Title: Chlamydomonas reinhardtii CHLRE_12g511850v5, Protein kinase domain-containing protein

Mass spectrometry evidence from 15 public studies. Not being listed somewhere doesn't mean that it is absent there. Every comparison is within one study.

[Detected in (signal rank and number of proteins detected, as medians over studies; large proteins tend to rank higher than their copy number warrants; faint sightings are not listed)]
cultured cells	#760 of 2600 (13 studies, middle half 740 to 1100)

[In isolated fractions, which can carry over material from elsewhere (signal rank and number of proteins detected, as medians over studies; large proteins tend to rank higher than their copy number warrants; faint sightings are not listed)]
cultured cells, cilia	#190 of 820 (1 study)
cultured cells, extracellular vesicles	#380 of 1400 (1 study)